NCU09903, Elongation factor 3 in Neurospora crassa [Q7S0E4]

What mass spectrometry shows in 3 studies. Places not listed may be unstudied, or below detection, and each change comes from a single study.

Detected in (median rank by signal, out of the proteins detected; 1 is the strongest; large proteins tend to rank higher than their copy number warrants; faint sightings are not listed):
* mycelium | #390 of 3600 (1 study)
* conidia | #470 of 3600 (1 study)
* cultured cells | #500 of 3200 (2 studies, 360 to 640)